Cyp6d4 (Probable cytochrome P450 6d4) in Drosophila melanogaster

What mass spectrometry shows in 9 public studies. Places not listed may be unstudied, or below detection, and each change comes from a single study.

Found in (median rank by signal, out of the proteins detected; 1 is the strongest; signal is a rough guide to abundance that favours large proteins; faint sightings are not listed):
S2R+ cells; rank 800 of 4200 (1 study)
midgut; rank 850 of 1400 (3 studies, 540 to 980)
larva; rank 1600 of 5100 (2 studies, 1300 to 2000)
prepupa; rank 3100 of 6900 (1 study)

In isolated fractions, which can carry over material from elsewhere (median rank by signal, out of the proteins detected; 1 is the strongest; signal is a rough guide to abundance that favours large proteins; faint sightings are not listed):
S2 cells, lipid droplets; rank 200 of 4100 (1 study)
L2-4 cells, membranes; rank 1000 of 3900 (1 study)

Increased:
Drosophila melanogaster prepupae; Lsp2 knockdown vs control: 1.6× (n=6)
wing imaginal discs of third-instar larvae of Drosophila melanogaster; RpS3 heterozygous mutant vs wild type: 2× (n=3)

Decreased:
wing imaginal discs of third-instar larvae of Drosophila melanogaster; additional heterozygous Xrp1 M2-73 mutation vs RpS3 heterozygous mutant alone: 2.3× (n=3)